Sus scrofa ASL – Argininosuccinate lyase

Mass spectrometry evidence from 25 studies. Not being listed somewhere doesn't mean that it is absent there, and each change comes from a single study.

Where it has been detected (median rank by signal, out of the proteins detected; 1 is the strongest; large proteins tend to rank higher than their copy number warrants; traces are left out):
* kidney — no. 90 of 3300 (1 study)
* liver — no. 220 of 3700 (2 studies, 160 to 280)
* skeletal muscle — no. 430 of 3000 (1 study)
* pancreas — no. 720 of 6500 (2 studies, 390 to 1000)
* stomach pylorus — no. 630 of 3000 (1 study)
* caudate nucleus — no. 900 of 5100 (1 study)
* jejunum — no. 760 of 3500 (1 study)
* heart left ventricle — no. 1100 of 3500 (1 study)
* pituitary gland — no. 1500 of 6400 (1 study)
* cerebral cortex — no. 1300 of 4600 (1 study)
* distal colon — no. 1100 of 3200 (1 study)
* ileum — no. 1100 of 3300 (1 study)
* cecum — no. 1200 of 3500 (1 study)
* endometrium — no. 1600 of 5100 (1 study)
* stomach fundus — no. 1100 of 2400 (1 study)
* heart — no. 1200 of 2400 (1 study)
* granulosa cells — no. 1700 of 3700 (2 studies, 950 to 2400)
* proximal colon — no. 1700 of 3500 (1 study)
* lung — no. 2100 of 4600 (1 study)
* duodenum — no. 1900 of 3500 (1 study)
* anterior pituitary cells — no. 2700 of 6400 (1 study)
* lung — no. 2800 of 6100 (1 study)
* lung lower lobe — no. 2200 of 3200 (1 study)
* pancreatic ductal organoids — no. 3700 of 8300 (1 study)

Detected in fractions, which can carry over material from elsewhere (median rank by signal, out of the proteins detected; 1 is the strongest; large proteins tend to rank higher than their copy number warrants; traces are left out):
* liver, cytosol — no. 73 of 1300 (1 study)
* kidney, cytosol — no. 170 of 1600 (1 study)
* liver, microsomes — no. 290 of 1600 (1 study)
* liver, microsomes — no. 320 of 1800 (1 study)

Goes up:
* backfat of Ningxiang barrow pigs | 240 days vs 60 days of age | 1.3x (n=3)
* blood plasma of female Yorkshire pigs depleted of abundant proteins, 36 h into the experiment | abdominal sepsis with early APRV vs sham laparotomy | 4.9x (n=4)
* longissimus dorsi muscle of large-body Lijiang pigs | 6 months vs 0 months old, large-body Lijiang pigs | 3.3x (n=3)
* longissimus dorsi muscle of small-body Lijiang pigs | 6 months vs 0 months old, small-body Lijiang pigs | 2.9x (n=3)

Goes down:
* jejunum of 7-day-old piglets | PEDV infection vs uninfected control | 2.5x (n=7)